## Pseudomonas aeruginosa PA14_72840, Putative short chain dehydrogenase [A0A0H2ZJN2]

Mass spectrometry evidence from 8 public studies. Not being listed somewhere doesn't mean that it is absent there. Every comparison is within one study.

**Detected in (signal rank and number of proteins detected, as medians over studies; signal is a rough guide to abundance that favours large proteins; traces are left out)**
cultured cells	#790 of 2600 (7 studies, 350 to 1300)

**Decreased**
nutrient-replete growth vs 48 h nitrogen starvation [Pseudomonas aeruginosa UCBPP-PA14 cells in MOPS minimal medium]: 2.2-fold (n=4)
3 h vs 1 h of growth [Pseudomonas aeruginosa PA14 liquid cultures]: 1.6-fold (n=4)